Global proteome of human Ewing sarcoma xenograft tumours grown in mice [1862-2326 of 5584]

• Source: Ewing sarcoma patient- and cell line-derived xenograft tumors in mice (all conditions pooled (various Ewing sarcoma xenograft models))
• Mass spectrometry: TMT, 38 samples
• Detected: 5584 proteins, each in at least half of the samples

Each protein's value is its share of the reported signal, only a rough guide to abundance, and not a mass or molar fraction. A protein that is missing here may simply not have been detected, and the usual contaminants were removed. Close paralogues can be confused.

1862. WDR75 WD repeat-containing protein 75  0.012%
1863. AGO2 Protein argonaute-2  0.012%
1864. DHX29 ATP-dependent RNA helicase DHX29  0.012%
1865. UTP6 U3 small nucleolar RNA-associated protein 6 homolog  0.012%
1866. PARN Poly(A)-specific ribonuclease PARN  0.012%
1867. BAX Apoptosis regulator BAX  0.012%
1868. PPP3CA Protein phosphatase 3 catalytic subunit alpha  0.012%
1869. PSME3IP1 PSME3-interacting protein  0.012%
1870. MRPL45 Large ribosomal subunit protein mL45  0.012%
1871. PXDN Peroxidasin homolog  0.012%
1872. POLR3A DNA-directed RNA polymerase III subunit RPC1  0.012%
1873. BAG2 BAG family molecular chaperone regulator 2  0.012%
1874. PDXDC1 Pyridoxal-dependent decarboxylase domain-containing protein 1  0.012%
1875. USP47 Ubiquitin carboxyl-terminal hydrolase 47  0.012%
1876. EFHD2 EF-hand domain-containing protein D2  0.012%
1877. COX7A2 Cytochrome c oxidase subunit 7A2, mitochondrial  0.012%
1878. ZC3HAV1 Zinc finger CCCH-type antiviral protein 1  0.012%
1879. ATP2A1 Sarcoplasmic/endoplasmic reticulum calcium ATPase 1  0.012%
1880. CTSB Cathepsin B  0.012%
1881. H2BC1 Histone H2B type 1-A  0.012%
1882. PSMD10 26S proteasome non-ATPase regulatory subunit 10  0.012%
1883. SUPV3L1 ATP-dependent RNA helicase SUPV3L1, mitochondrial  0.012%
1884. ARF6 ADP-ribosylation factor 6  0.012%
1885. CELF1 CUGBP Elav-like family member 1  0.012%
1886. PLXNB2 Plexin-B2  0.012%
1887. MSI2 RNA-binding protein Musashi homolog 2  0.012%
1888. PBX1 Pre-B-cell leukemia transcription factor 1  0.012%
1889. PYM1 Partner of Y14 and mago  0.012%
1890. TBCB Tubulin-folding cofactor B  0.012%
1891. EFL1 Elongation factor-like GTPase 1  0.012%
1892. NTMT1 N-terminal Xaa-Pro-Lys N-methyltransferase 1  0.012%
1893. BMS1 Ribosome biogenesis protein BMS1 homolog  0.012%
1894. NR0B1 Nuclear receptor subfamily 0 group B member 1  0.012%
1895. SNRPE Small nuclear ribonucleoprotein E  0.012%
1896. SPR Sepiapterin reductase  0.012%
1897. PPIL1 Peptidyl-prolyl cis-trans isomerase-like 1  0.012%
1898. MVP Major vault protein  0.012%
1899. PAFAH1B2 Platelet-activating factor acetylhydrolase IB subunit alpha2  0.012%
1900. DFFA DNA fragmentation factor subunit alpha  0.012%
1901. VPS33A Vacuolar protein sorting-associated protein 33A  0.012%
1902. MRPL1 Large ribosomal subunit protein uL1m  0.012%
1903. DCTN3 Dynactin subunit 3  0.012%
1904. SUMF2 Inactive C-alpha-formylglycine-generating enzyme 2  0.012%
1905. LBR Delta(14)-sterol reductase LBR  0.012%
1906. PTMA Prothymosin alpha  0.012%
1907. ARPC4 Actin-related protein 2/3 complex subunit 4  0.012%
1908. GAK Cyclin-G-associated kinase  0.012%
1909. NOP9 Nucleolar protein 9  0.012%
1910. GTF3C3 General transcription factor 3C polypeptide 3  0.012%
1911. NUCB2 Nucleobindin-2  0.012%
1912. CNN3 Calponin-3  0.012%
1913. GLYR1 Cytokine-like nuclear factor N-PAC  0.012%
1914. NOS1 Nitric oxide synthase 1  0.012%
1915. MTX2 Metaxin-2  0.012%
1916. TMEM33 Transmembrane protein 33  0.012%
1917. RUFY1 RUN and FYVE domain-containing protein 1  0.012%
1918. NDUFS5 NADH dehydrogenase [ubiquinone] iron-sulfur protein 5  0.012%
1919. RAB21 Ras-related protein Rab-21  0.012%
1920. RMDN3 Regulator of microtubule dynamics protein 3  0.012%
1921. MTAP S-methyl-5'-thioadenosine phosphorylase  0.012%
1922. PAIP1 Polyadenylate-binding protein-interacting protein 1  0.012%
1923. RPA2 Replication protein A 32 kDa subunit  0.012%
1924. LYPLA1 Acyl-protein thioesterase 1  0.011%
1925. CISD1 CDGSH iron-sulfur domain-containing protein 1  0.011%
1926. PTPRS Receptor-type tyrosine-protein phosphatase S  0.011%
1927. MRPS34 Small ribosomal subunit protein mS34  0.011%
1928. BUD31 Protein BUD31 homolog  0.011%
1929. NEMF Ribosome quality control complex subunit NEMF  0.011%
1930. LZTFL1 Leucine zipper transcription factor-like protein 1  0.011%
1931. PPP4R1 Serine/threonine-protein phosphatase 4 regulatory subunit 1  0.011%
1932. SRPK1 SRSF protein kinase 1  0.011%
1933. KRR1 KRR1 small subunit processome component homolog  0.011%
1934. UBXN1 UBX domain-containing protein 1  0.011%
1935. WDR3 WD repeat-containing protein 3  0.011%
1936. CDKN2AIP CDKN2A-interacting protein  0.011%
1937. RRP1 Ribosomal RNA processing protein 1 homolog A  0.011%
1938. FAM91A1 Protein FAM91A1  0.011%
1939. NIBAN2 Protein Niban 2  0.011%
1940. DGLUCY D-glutamate cyclase, mitochondrial  0.011%
1941. RRS1 Ribosome biogenesis regulatory protein homolog  0.011%
1942. MYCBP c-Myc-binding protein  0.011%
1943. ERAP1 Endoplasmic reticulum aminopeptidase 1  0.011%
1944. FKBP5 Peptidyl-prolyl cis-trans isomerase FKBP5  0.011%
1945. SCAMP3 Secretory carrier-associated membrane protein 3  0.011%
1946. HMGN5 High mobility group nucleosome-binding domain-containing protein 5  0.011%
1947. DIMT1 Dimethyladenosine transferase  0.011%
1948. FLOT1 Flotillin-1  0.011%
1949. PPIH Peptidyl-prolyl cis-trans isomerase H  0.011%
1950. BPNT2 Golgi-resident adenosine 3',5'-bisphosphate 3'-phosphatase  0.011%
1951. MAP4K4 Mitogen-activated protein kinase kinase kinase kinase 4  0.011%
1952. CPOX Oxygen-dependent coproporphyrinogen-III oxidase, mitochondrial  0.011%
1953. POLA1 DNA polymerase alpha catalytic subunit  0.011%
1954. NUDCD3 NudC domain-containing protein 3  0.011%
1955. GGCT Gamma-glutamylcyclotransferase  0.011%
1956. LUM Lumican  0.011%
1957. GAA Lysosomal alpha-glucosidase  0.011%
1958. COQ9 Ubiquinone biosynthesis protein COQ9, mitochondrial  0.011%
1959. HDGFL2 Hepatoma-derived growth factor-related protein 2  0.011%
1960. IDI1 Isopentenyl-diphosphate Delta-isomerase 1  0.011%
1961. METTL13 eEF1A lysine and N-terminal methyltransferase  0.011%
1962. PYGL Glycogen phosphorylase, liver form  0.011%
1963. ZMYND8 MYND-type zinc finger-containing chromatin reader ZMYND8  0.011%
1964. STX7 Syntaxin-7  0.011%
1965. TRMT5 tRNA (guanine(37)-N(1))-methyltransferase  0.011%
1966. BCAS2 Pre-mRNA-splicing factor SPF27  0.011%
1967. ACAA1 3-ketoacyl-CoA thiolase, peroxisomal  0.011%
1968. PPIE Peptidyl-prolyl cis-trans isomerase E  0.011%
1969. FABP4 Fatty acid-binding protein, adipocyte  0.011%
1970. MRPS27 Small ribosomal subunit protein mS27  0.011%
1971. TYMS Thymidylate synthase  0.011%
1972. COG7 Conserved oligomeric Golgi complex subunit 7  0.011%
1973. TPP1 Tripeptidyl-peptidase 1  0.011%
1974. ABCF3 ATP-binding cassette sub-family F member 3  0.011%
1975. MRPL11 Large ribosomal subunit protein uL11m  0.011%
1976. ASPH Aspartyl/asparaginyl beta-hydroxylase  0.011%
1977. NOP14 Nucleolar protein 14  0.011%
1978. TMED2 Transmembrane emp24 domain-containing protein 2  0.011%
1979. RB1 Retinoblastoma-associated protein  0.011%
1980. ACOT9 Acyl-coenzyme A thioesterase 9, mitochondrial  0.011%
1981. TOMM20 Mitochondrial import receptor subunit TOM20 homolog  0.011%
1982. ORC3 Origin recognition complex subunit 3  0.011%
1983. PPM1F Protein phosphatase 1F  0.011%
1984. DOCK7 Dedicator of cytokinesis protein 7  0.011%
1985. ENOPH1 Enolase-phosphatase E1  0.011%
1986. ZWILCH Protein zwilch homolog  0.011%
1987. AKAP8L A-kinase anchor protein 8-like  0.011%
1988. UTP3 Something about silencing protein 10  0.011%
1989. LRATD2 Protein LRATD2  0.011%
1990. LZIC Protein LZIC  0.011%
1991. AATF Protein AATF  0.011%
1992. NAGK N-acetyl-D-glucosamine kinase  0.011%
1993. AP1M1 AP-1 complex subunit mu-1  0.011%
1994. ATP5MG ATP synthase F(0) complex subunit g, mitochondrial  0.011%
1995. FERMT3 Fermitin family homolog 3  0.011%
1996. PNKP Bifunctional polynucleotide phosphatase/kinase  0.011%
1997. VPS36 Vacuolar protein-sorting-associated protein 36  0.011%
1998. CNOT9 CCR4-NOT transcription complex subunit 9  0.011%
1999. PRCP Lysosomal Pro-X carboxypeptidase  0.011%
2000. CAPZA2 F-actin-capping protein subunit alpha-2  0.011%
2001. MTX1 Metaxin-1  0.011%
2002. HEBP1 Heme-binding protein 1  0.011%
2003. GALNT2 Polypeptide N-acetylgalactosaminyltransferase 2  0.011%
2004. MYO9B Unconventional myosin-IXb  0.011%
2005. PPFIA1 Liprin-alpha-1  0.011%
2006. IFIT5 Interferon-induced protein with tetratricopeptide repeats 5  0.011%
2007. KNTC1 Kinetochore-associated protein 1  0.011%
2008. NUP37 Nucleoporin Nup37  0.011%
2009. TRMT1L tRNA (guanine(27)-N(2))-dimethyltransferase  0.011%
2010. MYDGF Myeloid-derived growth factor  0.011%
2011. NDUFA13 NADH dehydrogenase [ubiquinone] 1 alpha subcomplex subunit 13  0.011%
2012. MFN1 Mitofusin-1  0.011%
2013. PHOSPHO1 Phosphoethanolamine/phosphocholine phosphatase  0.011%
2014. MBOAT7 Membrane-bound acylglycerophosphatidylinositol O-acyltransferase MBOAT7  0.011%
2015. JPT1 Jupiter microtubule associated homolog 1  0.011%
2016. NRAS GTPase NRas  0.011%
2017. WDR77 Methylosome protein WDR77  0.011%
2018. KPNA3 Importin subunit alpha-4  0.011%
2019. STRBP Spermatid perinuclear RNA-binding protein  0.011%
2020. COG5 Conserved oligomeric Golgi complex subunit 5  0.011%
2021. AS3MT Arsenite methyltransferase  0.011%
2022. WDR70 WD repeat-containing protein 70  0.011%
2023. P3H1 Prolyl 3-hydroxylase 1  0.011%
2024. PURB Transcriptional regulator protein Pur-beta  0.011%
2025. TMED5 Transmembrane emp24 domain-containing protein 5  0.011%
2026. ZC3H4 Zinc finger CCCH domain-containing protein 4  0.011%
2027. PLOD2 Procollagen-lysine,2-oxoglutarate 5-dioxygenase 2  0.011%
2028. GALNT7 N-acetylgalactosaminyltransferase 7  0.011%
2029. AARSD1 Alanyl-tRNA editing protein Aarsd1  0.011%
2030. DHX8 ATP-dependent RNA helicase DHX8  0.011%
2031. SUN1 SUN domain-containing protein 1  0.011%
2032. CSNK2A2 Casein kinase II subunit alpha'  0.011%
2033. CTPS2 CTP synthase 2  0.011%
2034. DNPH1 5-hydroxymethyl-dUMP N-hydrolase  0.011%
2035. ATP5IF1 ATPase inhibitor, mitochondrial  0.011%
2036. MRPL41 Large ribosomal subunit protein mL41  0.011%
2037. EBNA1BP2 Probable rRNA-processing protein EBP2  0.011%
2038. UQCRQ Cytochrome b-c1 complex subunit 8  0.011%
2039. MEMO1 Protein MEMO1  0.011%
2040. PCF11 Pre-mRNA cleavage complex 2 protein Pcf11  0.011%
2041. CPSF7 Cleavage and polyadenylation specificity factor subunit 7  0.011%
2042. LAMC1 Laminin subunit gamma-1  0.011%
2043. NT5C 5'(3')-deoxyribonucleotidase, cytosolic type  0.011%
2044. RPL36A Large ribosomal subunit protein eL42  0.011%
2045. PDCD10 Programmed cell death protein 10  0.011%
2046. CDK2 Cyclin-dependent kinase 2  0.011%
2047. UBA5 Ubiquitin-like modifier-activating enzyme 5  0.011%
2048. MPHOSPH10 U3 small nucleolar ribonucleoprotein protein MPP10  0.01%
2049. GNAI3 Guanine nucleotide-binding protein G(i) subunit alpha-3  0.01%
2050. WDR33 pre-mRNA 3' end processing protein WDR33  0.01%
2051. EPPK1 Epiplakin  0.01%
2052. HSD17B11 Estradiol 17-beta-dehydrogenase 11  0.01%
2053. RAD23A UV excision repair protein RAD23 homolog A  0.01%
2054. SPRYD4 SPRY domain-containing protein 4  0.01%
2055. H3-7 Histone H3-7  0.01%
2056. DCAF13 DDB1- and CUL4-associated factor 13  0.01%
2057. SLC25A13 Electrogenic aspartate/glutamate antiporter SLC25A13, mitochondrial  0.01%
2058. METTL1 tRNA (guanine-N(7)-)-methyltransferase  0.01%
2059. ATG4B Cysteine protease ATG4B  0.01%
2060. STAU2 Double-stranded RNA-binding protein Staufen homolog 2  0.01%
2061. PRC1 Protein regulator of cytokinesis 1  0.01%
2062. AHCTF1 Protein ELYS  0.01%
2063. EXOSC3 Exosome complex component RRP40  0.01%
2064. BPTF Nucleosome-remodeling factor subunit BPTF  0.01%
2065. FNTA Protein farnesyltransferase/geranylgeranyltransferase type-1 subunit alpha  0.01%
2066. FOXK1 Forkhead box protein K1  0.01%
2067. DNAJA3 DnaJ homolog subfamily A member 3, mitochondrial  0.01%
2068. YARS2 Tyrosine--tRNA ligase, mitochondrial  0.01%
2069. NUFIP2 FMR1-interacting protein NUFIP2  0.01%
2070. GIGYF2 GRB10-interacting GYF protein 2  0.01%
2071. MAP2K4 Dual specificity mitogen-activated protein kinase kinase 4  0.01%
2072. DCAF1 DDB1- and CUL4-associated factor 1  0.01%
2073. TUBG1 Tubulin gamma-1 chain  0.01%
2074. NDUFS4 NADH dehydrogenase [ubiquinone] iron-sulfur protein 4, mitochondrial  0.01%
2075. MDK Midkine  0.01%
2076. CHMP5 Charged multivesicular body protein 5  0.01%
2077. POGZ Pogo transposable element with ZNF domain  0.01%
2078. IWS1 Protein IWS1 homolog  0.01%
2079. TM9SF2 Transmembrane 9 superfamily member 2  0.01%
2080. YTHDF2 YTH domain-containing family protein 2  0.01%
2081. SPCS2 Signal peptidase complex subunit 2  0.01%
2082. GRWD1 Glutamate-rich WD repeat-containing protein 1  0.01%
2083. NADK2 NAD kinase 2, mitochondrial  0.01%
2084. CUL4A Cullin-4A  0.01%
2085. USP11 Ubiquitin carboxyl-terminal hydrolase 11  0.01%
2086. PCCB Propionyl-CoA carboxylase beta chain, mitochondrial  0.01%
2087. SRPK2 SRSF protein kinase 2  0.01%
2088. DDI2 Protein DDI1 homolog 2  0.01%
2089. ESYT2 Extended synaptotagmin-2  0.01%
2090. PHF5A PHD finger-like domain-containing protein 5A  0.01%
2091. NDUFAF2 NADH dehydrogenase [ubiquinone] 1 alpha subcomplex assembly factor 2  0.01%
2092. NUDCD2 NudC domain-containing protein 2  0.01%
2093. IL1RAP Interleukin-1 receptor accessory protein  0.01%
2094. VPS25 Vacuolar protein-sorting-associated protein 25  0.01%
2095. GSK3B Glycogen synthase kinase-3 beta  0.01%
2096. BOLA2 BolA-like protein 2  0.01%
2097. DNMT3A DNA (cytosine-5)-methyltransferase 3A  0.01%
2098. AASDHPPT L-aminoadipate-semialdehyde dehydrogenase-phosphopantetheinyl transferase  0.01%
2099. MRPL47 Large ribosomal subunit protein uL29m  0.01%
2100. TRIP6 Thyroid receptor-interacting protein 6  0.01%
2101. RBM34 RNA-binding protein 34  0.01%
2102. PSMB6 Proteasome subunit beta type-6  0.01%
2103. CLIP2 CAP-Gly domain-containing linker protein 2  0.01%
2104. RNASEH2B Ribonuclease H2 subunit B  0.01%
2105. DIABLO Diablo IAP-binding mitochondrial protein  0.01%
2106. COPS8 COP9 signalosome complex subunit 8  0.01%
2107. ARPC5 Actin-related protein 2/3 complex subunit 5  0.01%
2108. PITPNA Phosphatidylinositol transfer protein alpha isoform  0.01%
2109. RBM15 RNA-binding protein 15  0.01%
2110. ACYP1 Acylphosphatase-1  0.01%
2111. RAB3GAP1 Rab3 GTPase-activating protein catalytic subunit  0.01%
2112. INTS4 Integrator complex subunit 4  0.01%
2113. WDR36 WD repeat-containing protein 36  0.01%
2114. AKR1B1 Aldo-keto reductase family 1 member B1  0.01%
2115. DCUN1D5 DCN1-like protein 5  0.01%
2116. AAAS Aladin  0.01%
2117. KAT7 Histone acetyltransferase KAT7  0.01%
2118. ATP6V0A1 V-type proton ATPase 116 kDa subunit a 1  0.01%
2119. POLR2C DNA-directed RNA polymerase II subunit RPB3  0.01%
2120. HP Haptoglobin  0.01%
2121. KLC2 Kinesin light chain 2  0.01%
2122. EEFSEC Selenocysteine-specific elongation factor  0.0099%
2123. POLRMT DNA-directed RNA polymerase, mitochondrial  0.0099%
2124. TSPO Translocator protein  0.0099%
2125. TOMM7 Mitochondrial import receptor subunit TOM7 homolog  0.0099%
2126. TLE3 Transducin-like enhancer protein 3  0.0099%
2127. IMPA1 Inositol monophosphatase 1  0.0099%
2128. NELFE Negative elongation factor E  0.0099%
2129. CD99 CD99 antigen  0.0099%
2130. MCCC1 Methylcrotonoyl-CoA carboxylase subunit alpha, mitochondrial  0.0099%
2131. BTAF1 TATA-binding protein-associated factor 172  0.0099%
2132. ZMYM3 Zinc finger MYM-type protein 3  0.0099%
2133. CHD1L Chromodomain-helicase-DNA-binding protein 1-like  0.0099%
2134. NT5C2 Cytosolic purine 5'-nucleotidase  0.0099%
2135. LPCAT1 Lysophosphatidylcholine acyltransferase 1  0.0099%
2136. SEC23B Protein transport protein Sec23B  0.0099%
2137. ARMCX3 Armadillo repeat-containing X-linked protein 3  0.0099%
2138. ATXN2 Ataxin-2  0.0099%
2139. SEC61B Protein transport protein Sec61 subunit beta  0.0099%
2140. NDC1 Nucleoporin NDC1  0.0099%
2141. XAB2 Pre-mRNA-splicing factor SYF1  0.0099%
2142. PCNP PEST proteolytic signal-containing nuclear protein  0.0099%
2143. PPT1 Palmitoyl-protein thioesterase 1  0.0098%
2144. SF3B4 Splicing factor 3B subunit 4  0.0098%
2145. SMARCAD1 SWI/SNF-related matrix-associated actin-dependent regulator of chromatin subfamily A containing DEAD/H box 1  0.0098%
2146. SEC61A1 Protein transport protein Sec61 subunit alpha isoform 1  0.0098%
2147. SETD3 Actin-histidine N-methyltransferase  0.0098%
2148. MARK2 Serine/threonine-protein kinase MARK2  0.0098%
2149. SF3B6 Splicing factor 3B subunit 6  0.0098%
2150. CDH11 Cadherin-11  0.0098%
2151. CCDC22 Coiled-coil domain-containing protein 22  0.0098%
2152. NOL9 Polynucleotide 5'-hydroxyl-kinase NOL9  0.0098%
2153. H2AX Histone H2AX  0.0098%
2154. NUP35 Nucleoporin NUP35  0.0098%
2155. NT5C3A Cytosolic 5'-nucleotidase 3A  0.0098%
2156. PUS1 Pseudouridylate synthase 1 homolog  0.0097%
2157. DCK Deoxycytidine kinase  0.0097%
2158. EARS2 Nondiscriminating glutamyl-tRNA synthetase EARS2, mitochondrial  0.0097%
2159. ACBD3 Golgi resident protein GCP60  0.0097%
2160. LIMS1 LIM and senescent cell antigen-like-containing domain protein 1  0.0097%
2161. RAB8A Ras-related protein Rab-8A  0.0097%
2162. TRMT112 Multifunctional methyltransferase subunit TRM112-like protein  0.0097%
2163. BAZ1A Bromodomain adjacent to zinc finger domain protein 1A  0.0097%
2164. CWC22 Pre-mRNA-splicing factor CWC22 homolog  0.0097%
2165. GAS1 Growth arrest-specific protein 1  0.0097%
2166. TIA1 Cytotoxic granule associated RNA binding protein TIA1  0.0097%
2167. CLPP ATP-dependent Clp protease proteolytic subunit, mitochondrial  0.0097%
2168. GTF2E2 Transcription initiation factor IIE subunit beta  0.0096%
2169. HBS1L HBS1-like protein  0.0096%
2170. FTL Ferritin light chain  0.0096%
2171. SIRT1 NAD-dependent protein deacetylase sirtuin-1  0.0096%
2172. VTA1 Vacuolar protein sorting-associated protein VTA1 homolog  0.0096%
2173. EDC3 Enhancer of mRNA-decapping protein 3  0.0096%
2174. SYNE1 Nesprin-1  0.0096%
2175. ZC3H14 Zinc finger CCCH domain-containing protein 14  0.0096%
2176. ATP6V1E1 V-type proton ATPase subunit E 1  0.0096%
2177. LSAMP Limbic system-associated membrane protein  0.0096%
2178. MRPS7 Small ribosomal subunit protein uS7m  0.0096%
2179. UBE4B Ubiquitin conjugation factor E4 B  0.0096%
2180. RHOT2 Mitochondrial Rho GTPase 2  0.0096%
2181. MAN2B1 Lysosomal alpha-mannosidase  0.0096%
2182. TRMT1 tRNA (guanine(26)-N(2))-dimethyltransferase  0.0096%
2183. TJP1 Tight junction protein 1  0.0096%
2184. EXOSC2 Exosome complex component RRP4  0.0096%
2185. FAM3C Protein FAM3C  0.0096%
2186. CCDC88A Girdin  0.0095%
2187. PHC2 Polyhomeotic-like protein 2  0.0095%
2188. ZMYM2 Zinc finger MYM-type protein 2  0.0095%
2189. POFUT1 GDP-fucose protein O-fucosyltransferase 1  0.0095%
2190. RBM17 Splicing factor 45  0.0095%
2191. GABPA GA-binding protein alpha chain  0.0095%
2192. BPHL Serine hydrolase BPHL  0.0095%
2193. ABCD3 ATP-binding cassette sub-family D member 3  0.0095%
2194. INTS2 Integrator complex subunit 2  0.0095%
2195. BCL11B B-cell lymphoma/leukemia 11B  0.0095%
2196. SWAP70 Switch-associated protein 70  0.0095%
2197. CLTB Clathrin light chain B  0.0095%
2198. LANCL2 LanC-like protein 2  0.0095%
2199. UTP4 U3 small nucleolar RNA-associated protein 4 homolog  0.0095%
2200. AARS2 Alanine--tRNA ligase, mitochondrial  0.0094%
2201. COTL1 Coactosin-like protein  0.0094%
2202. GATAD2B Transcriptional repressor p66-beta  0.0094%
2203. PGP Glycerol-3-phosphate phosphatase  0.0094%
2204. TSG101 Tumor susceptibility gene 101 protein  0.0094%
2205. RPA3 Replication protein A 14 kDa subunit  0.0094%
2206. PALS2 Protein PALS2  0.0094%
2207. TBRG4 FAST kinase domain-containing protein 4  0.0094%
2208. STK24 Serine/threonine-protein kinase 24  0.0094%
2209. TRMT6 tRNA (adenine(58)-N(1))-methyltransferase non-catalytic subunit TRM6  0.0094%
2210. INTS5 Integrator complex subunit 5  0.0094%
2211. DNAJC11 DnaJ homolog subfamily C member 11  0.0094%
2212. ASS1 Argininosuccinate synthase  0.0094%
2213. MAPRE2 Microtubule-associated protein RP/EB family member 2  0.0094%
2214. PIH1D1 PIH1 domain-containing protein 1  0.0094%
2215. CISD2 CDGSH iron-sulfur domain-containing protein 2  0.0093%
2216. PSME4 Proteasome activator complex subunit 4  0.0093%
2217. ATOX1 Copper transport protein ATOX1  0.0093%
2218. GBA1 Lysosomal acid glucosylceramidase  0.0093%
2219. MECP2 Methyl-CpG-binding protein 2  0.0093%
2220. GADD45GIP1 Large ribosomal subunit protein mL64  0.0093%
2221. RER1 Protein RER1  0.0093%
2222. NCOA5 Nuclear receptor coactivator 5  0.0093%
2223. RELCH RAB11-binding protein RELCH  0.0093%
2224. SNRPG Small nuclear ribonucleoprotein G  0.0093%
2225. KMT2D Histone-lysine N-methyltransferase 2D  0.0093%
2226. ENSA Alpha-endosulfine  0.0093%
2227. BRD4 Bromodomain-containing protein 4  0.0093%
2228. PRMT3 Protein arginine N-methyltransferase 3  0.0093%
2229. PRKRA Interferon-inducible double-stranded RNA-dependent protein kinase activator A  0.0093%
2230. MORC3 MORC family CW-type zinc finger protein 3  0.0093%
2231. TMED7 Transmembrane emp24 domain-containing protein 7  0.0093%
2232. ARL2 ADP-ribosylation factor-like protein 2  0.0092%
2233. MRPL9 Large ribosomal subunit protein bL9m  0.0092%
2234. WASHC2A WASH complex subunit 2A  0.0092%
2235. FIP1L1 Pre-mRNA 3'-end-processing factor FIP1  0.0092%
2236. CHMP2A Charged multivesicular body protein 2a  0.0092%
2237. SLTM SAFB-like transcription modulator  0.0092%
2238. HMBS Porphobilinogen deaminase  0.0092%
2239. IST1 IST1 homolog  0.0092%
2240. CENPF Centromere protein F  0.0092%
2241. CETN2 Centrin-2  0.0092%
2242. NUBP1 Cytosolic Fe-S cluster assembly factor NUBP1  0.0092%
2243. EIF2B4 Translation initiation factor eIF2B subunit delta  0.0092%
2244. HELLS Lymphoid-specific helicase  0.0092%
2245. FECH Ferrochelatase, mitochondrial  0.0092%
2246. ARPC3 Actin-related protein 2/3 complex subunit 3  0.0092%
2247. BAG5 BAG family molecular chaperone regulator 5  0.0092%
2248. HINT2 Adenosine 5'-monophosphoramidase HINT2  0.0092%
2249. AFG2A ATPase family gene 2 protein homolog A  0.0092%
2250. ARMT1 Damage-control phosphatase ARMT1  0.0092%
2251. SRSF11 Serine/arginine-rich splicing factor 11  0.0092%
2252. PPP1R14B Protein phosphatase 1 regulatory subunit 14B  0.0091%
2253. DDX10 Probable ATP-dependent RNA helicase DDX10  0.0091%
2254. DRAP1 Dr1-associated corepressor  0.0091%
2255. UBAC1 Ubiquitin-associated domain-containing protein 1  0.0091%
2256. MBD3 Methyl-CpG-binding domain protein 3  0.0091%
2257. GNS N-acetylglucosamine-6-sulfatase  0.0091%
2258. IRS2 Insulin receptor substrate 2  0.0091%
2259. CLNS1A Methylosome subunit pICln  0.0091%
2260. WDR11 WD repeat-containing protein 11  0.0091%
2261. PPP4C Serine/threonine-protein phosphatase 4 catalytic subunit  0.0091%
2262. ATL2 Atlastin-2  0.0091%
2263. DCAF7 DDB1- and CUL4-associated factor 7  0.009%
2264. MED14 Mediator of RNA polymerase II transcription subunit 14  0.009%
2265. MAIP1 m-AAA protease-interacting protein 1, mitochondrial  0.009%
2266. SEC24A Protein transport protein Sec24A  0.009%
2267. ISOC2 Isochorismatase domain-containing protein 2  0.009%
2268. SEC62 Translocation protein SEC62  0.009%
2269. CSTF2 Cleavage stimulation factor subunit 2  0.009%
2270. LIX1L LIX1-like protein  0.009%
2271. TTC38 Tetratricopeptide repeat protein 38  0.009%
2272. CRAT Carnitine O-acetyltransferase  0.009%
2273. ARGLU1 Arginine and glutamate-rich protein 1  0.009%
2274. ASAH1 Acid ceramidase  0.009%
2275. RNF2 E3 ubiquitin-protein ligase RING2  0.009%
2276. M6PR Cation-dependent mannose-6-phosphate receptor  0.009%
2277. COPZ1 Coatomer subunit zeta-1  0.009%
2278. STRN Striatin  0.009%
2279. PPIF Peptidyl-prolyl cis-trans isomerase F, mitochondrial  0.009%
2280. VASP Vasodilator-stimulated phosphoprotein  0.009%
2281. WDFY1 WD repeat and FYVE domain-containing protein 1  0.009%
2282. PDPR Pyruvate dehydrogenase phosphatase regulatory subunit, mitochondrial  0.009%
2283. RPL37 Large ribosomal subunit protein eL37  0.009%
2284. FAHD2A Oxaloacetate tautomerase FAHD2A, mitochondrial  0.009%
2285. JPT2 Jupiter microtubule associated homolog 2  0.009%
2286. MRPL19 Large ribosomal subunit protein bL19m  0.009%
2287. TTC1 Tetratricopeptide repeat protein 1  0.0089%
2288. NAB2 NGFI-A-binding protein 2  0.0089%
2289. PADI2 Protein-arginine deiminase type-2  0.0089%
2290. PLD3 5'-3' exonuclease PLD3  0.0089%
2291. SRP19 Signal recognition particle 19 kDa protein  0.0089%
2292. SUMO1 Small ubiquitin-related modifier 1  0.0089%
2293. HLTF Helicase-like transcription factor  0.0089%
2294. SLC4A1AP Kanadaptin  0.0089%
2295. ACADSB Short/branched chain specific acyl-CoA dehydrogenase, mitochondrial  0.0089%
2296. DHPS Deoxyhypusine synthase  0.0089%
2297. HECTD1 E3 ubiquitin-protein ligase HECTD1  0.0089%
2298. PBK Lymphokine-activated killer T-cell-originated protein kinase  0.0089%
2299. YME1L1 ATP-dependent zinc metalloprotease YME1L1  0.0089%
2300. PML Protein PML  0.0088%
2301. ARID2 AT-rich interactive domain-containing protein 2  0.0088%
2302. INTS14 Integrator complex subunit 14  0.0088%
2303. NDC80 Kinetochore protein NDC80 homolog  0.0088%
2304. UTP15 U3 small nucleolar RNA-associated protein 15 homolog  0.0088%
2305. NDUFA12 NADH dehydrogenase [ubiquinone] 1 alpha subcomplex subunit 12  0.0088%
2306. DPM1 Dolichol-phosphate mannosyltransferase subunit 1  0.0088%
2307. BLVRB Flavin reductase (NADPH)  0.0088%
2308. MRPL15 Large ribosomal subunit protein uL15m  0.0088%
2309. LTN1 E3 ubiquitin-protein ligase listerin  0.0088%
2310. TOMM34 Mitochondrial import receptor subunit TOM34  0.0088%
2311. CASP6 Caspase-6  0.0088%
2312. UBE2Z Ubiquitin-conjugating enzyme E2 Z  0.0088%
2313. ACY1 Aminoacylase-1  0.0088%
2314. PDIA5 Protein disulfide-isomerase A5  0.0088%
2315. DDX20 Probable ATP-dependent RNA helicase DDX20  0.0088%
2316. MAP2K3 Dual specificity mitogen-activated protein kinase kinase 3  0.0088%
2317. SF3A2 Splicing factor 3A subunit 2  0.0088%
2318. TTR Transthyretin  0.0088%
2319. CHMP4A Charged multivesicular body protein 4a  0.0088%
2320. IFT27 Intraflagellar transport protein 27 homolog  0.0088%
2321. LAMP2 Lysosome-associated membrane glycoprotein 2  0.0088%
2322. MAGEA4 Melanoma-associated antigen 4  0.0088%
2323. TARS2 Threonine--tRNA ligase, mitochondrial  0.0087%
2324. TOR1A Torsin-1A  0.0087%
2325. MED24 Mediator of RNA polymerase II transcription subunit 24  0.0087%
2326. CLGN Calmegin  0.0087%